Proteins in single skeletal muscle fibres from healthy human vastus lateralis (1 to 258 of 1809)

Individual muscle fibres were isolated from needle biopsies of the vastus lateralis of healthy adults. They served as controls in a study of nemaline myopathy, a congenital disorder of sarcomere assembly. Fibres were chemically skinned in glycerol and split in two: one piece went to a fluorescent nucleotide-chase assay of myosin resting states, and the other to proteomics. Pooled fibres include slow type I, fast type IIa and hybrid fibres, classified by their myosin heavy chain isoforms.

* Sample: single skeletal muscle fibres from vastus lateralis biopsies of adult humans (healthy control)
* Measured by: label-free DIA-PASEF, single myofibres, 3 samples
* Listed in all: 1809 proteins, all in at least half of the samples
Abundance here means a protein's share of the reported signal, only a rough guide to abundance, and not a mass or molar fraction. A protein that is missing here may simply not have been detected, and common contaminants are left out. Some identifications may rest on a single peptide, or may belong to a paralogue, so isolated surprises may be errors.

Gene name	Protein id	Share (ppm)
ACTA1	P68133	130000
MYH7	P12883	59000
TPM1	P09493	58000
MYL1	P05976	52000
ACTN2	P35609	24000
TPM2	P07951	21000
PYGM	P11217	17000
TNNT3	P45378	16000
MYH2	Q9UKX2	15000
MYL11	Q96A32	14000
MYBPC1	Q00872	13000
TTN	Q8WZ42	11000
ATP5F1A	P25705	10000
SLC25A4	P12235	10000
FHL1	Q13642	9100
H4C1	P62805	8000
MT-CO2	P00403	7800
H2AC4	P04908	7800
ATP2A1	O14983	7100
CKM	P06732	6700
TPM3	P06753	6400
CASQ1	P31415	6400
ATP5F1B	P06576	6100
FLNC	Q14315	6100
MYOM2	P54296	6100
DES	P17661	6000
TNNI2	P48788	5900
H2BC12	O60814	5700
COX7A1	P24310	5700
HSPB1	P04792	5100
MYOZ1	Q9NP98	4900
ACTN3	Q08043	4900
MYOM1	P52179	4700
TNNC2	P02585	4400
NEB	P20929	4000
RPS27A	P62979	3800
MYL2	P10916	3800
CCT7	Q99832	3700
KLHL41	O60662	3600
LDB3	O75112	3600
PDLIM5	Q96HC4	3100
MYOT	Q9UBF9	3100
MYL3	P08590	3100
PRDX3	P30048	3000
MB	P02144	2900
MYBPC2	Q14324	2900
PDLIM3	Q53GG5	2800
HBA1	P69905	2800
COX4I1	P13073	2800
ATP5MF	P56134	2700
COX5B	P10606	2600
CKMT2	P17540	2600
UQCRFS1	P47985	2500
COX5A	P20674	2500
TNNI1	P19237	2300
GAPDH	P04406	2300
PDLIM7	Q9NR12	2300
PDHB	P11177	2300
LYZ	P61626	2200
ACADVL	P49748	2100
USP28	Q96RU2	2000
YWHAE	P62258	1900
PDHA1	P08559	1900
VDAC1	P21796	1900
CYC1	P08574	1800
TXN	P10599	1800
AGL	P35573	1800
HADHB	P55084	1700
S100A8	P05109	1700
TBC1D15	Q8TC07	1700
POLG	P54098	1700
TNNT1	P13805	1700
DLAT	P10515	1700
MYH4	Q9Y623	1700
EEF1A2	Q05639	1600
NDUFB4	O95168	1600
UQCR10	Q9UDW1	1600
DNAH7	Q8WXX0	1600
MYH1	P12882	1600
HSPB6	O14558	1600
NDUFA4	O00483	1500
SRL	Q86TD4	1500
DLST	P36957	1500
GOLGA4	Q13439	1400
NIPSNAP2	O75323	1400
TUBA4A	P68366	1400
MYOM3	Q5VTT5	1400
ATP5PD	O75947	1400
VDAC3	Q9Y277	1400
COX6C	P09669	1400
TCAP	O15273	1400
SLC25A12	O75746	1400
SDHB	P21912	1300
VDAC2	P45880	1300
IGHA1	P01876	1300
ACTB	P60709	1300
IDH2	P48735	1300
UQCRC1	P31930	1300
TMOD4	Q9NZQ9	1300
ATP5F1C	P36542	1200
CALM1	P0DP23	1200
LDHA	P00338	1200
CRYAB	P02511	1200
SLC25A3	Q00325	1200
NOL6	Q9H6R4	1200
NDUFB10	O96000	1200
ATP5MG	O75964	1200
ACSL1	P33121	1200
COX7C	P15954	1200
ATP5PF	P18859	1100
CYB5R1	Q9UHQ9	1100
ATP2A2	P16615	1100
AMPD1	P23109	1100
PLEC	Q15149	1100
MYH8	P13535	1100
ATP5PO	P48047	1100
NDUFB8	O95169	1100
HSPA8	P11142	1100
MYH13	Q9UKX3	1100
OBSCN	Q5VST9	1100
IGHG1	P01857	1100
AZGP1	P25311	1100
SYNM	O15061	1100
MYH15	Q9Y2K3	1000
LMNA	P02545	1000
NDUFS3	O75489	1000
HADHA	P40939	1000
NDUFA5	Q16718	1000
NNT	Q13423	1000
UQCRC2	P22695	990
MYH7B	A7E2Y1	990
TNNC1	P63316	960
GCC2	Q8IWJ2	940
TUBB4B	P68371	930
OGDH	Q02218	930
ACTN1	P12814	920
MAPK1	P28482	890
ATP5ME	P56385	890
UTRN	P46939	890
CYB5R3	P00387	890
MYOZ2	Q9NPC6	880
MT-ATP8	P03928	860
POTEE	Q6S8J3	850
TRIM72	Q6ZMU5	840
UQCRB	P14927	830
POTEF	A5A3E0	820
NDUFAB1	O14561	820
FHL3	Q13643	810
ATP5PB	P24539	810
MYH6	P13533	810
HSP90AB1	P08238	790
PADI2	Q9Y2J8	790
PRDX2	P32119	780
SYNRG	Q9UMZ2	780
CAT	P04040	770
ITIH5	Q86UX2	770
ATP5MK	Q96IX5	760
CAPZB	P47756	760
NDUFS2	O75306	760
YWHAG	P61981	760
PRDX1	Q06830	750
IMMT	Q16891	740
P4HB	P07237	740
PDCD6IP	Q8WUM4	730
BLMH	Q13867	690
COL1A1	P02452	690
HSPB3	Q12988	680
COL3A1	P02461	680
NDUFA9	Q16795	680
ALDOA	P04075	680
NDUFB3	O43676	670
COL6A3	P12111	670
SDHA	P31040	670
COQ9	O75208	670
MT-CO1	P00395	660
ZNF512	Q96ME7	650
PLOD1	Q02809	640
ANXA2	P07355	620
NDUFA13	Q9P0J0	620
RTN2	O75298	620
SLC25A11	Q02978	620
COL4A2	P08572	600
EPHX1	P07099	590
SYPL2	Q5VXT5	590
NDUFB1	O75438	580
NDUFS1	P28331	580
PKM	P14618	580
CAPZA2	P47755	570
H2AC20	Q16777	560
EEF2	P13639	560
KLHL40	Q2TBA0	560
CTSD	P07339	560
HSPE1	P61604	560
HSPA1A	P0DMV8	550
ACO2	Q99798	550
UQCRQ	O14949	550
NDUFB9	Q9Y6M9	550
RYR1	P21817	540
APOD	P05090	540
CENPF	P49454	540
PCYOX1	Q9UHG3	530
NDUFC2	O95298	530
MYL4	P12829	530
CYB5B	O43169	520
MYL6B	P14649	520
ACTBL2	Q562R1	510
NDUFC1	O43677	510
NDUFS5	O43920	510
MLH3	Q9UHC1	500
PHIP	Q8WWQ0	500
NGRN	Q9NPE2	500
TUFM	P49411	490
ANXA6	P08133	490
VCP	P55072	490
NDUFS7	O75251	480
MT-ND2	P03891	480
GYS1	P13807	480
CISD1	Q9NZ45	480
SLC44A2	Q8IWA5	480
CTSB	P07858	470
NDUFV2	P19404	470
NDUFA8	P51970	470
RPS18	P62269	470
COX7A2	P14406	460
BSG	P35613	460
DMD	P11532	460
NDUFA2	O43678	460
SWAP70	Q9UH65	460
NDUFV1	P49821	450
COL6A2	P12110	450
PHB1	P35232	450
LGALS1	P09382	450
CACNA2D1	P54289	450
DYSF	O75923	450
PYGB	P11216	440
HSPG2	P98160	440
CHCHD3	Q9NX63	440
HSPB7	Q9UBY9	430
TUBA1B	P68363	430
MYOZ3	Q8TDC0	430
ATP5F1D	P30049	420
PRUNE1	Q86TP1	420
HRC	P23327	420
USP48	Q86UV5	410
UGP2	Q16851	410
NDUFB5	O43674	410
PSMB7	Q99436	410
H2BC20P	Q6DN03	400
ACADM	P11310	400
PLIN5	Q00G26	400
ENO3	P13929	400
COL6A1	P12109	390
SYNPO2	Q9UMS6	390
DLD	P09622	390
FUNDC2	Q9BWH2	390
SMYD1	Q8NB12	390
HSPB8	Q9UJY1	380
SLC22A25	Q6T423	380

Values are each protein's share of total signal, not absolute amounts. Contractile proteins dominate the top of the list: skeletal alpha-actin, slow myosin heavy chain MYH7, tropomyosins and the essential light chain MYL1. Slow-fibre markers (MYH7, MYBPC1) sit alongside fast-fibre ones (MYH2, TNNT3, TNNI2, ATP2A1), which reflects the mixture of fibre types. The histones come from myonuclei.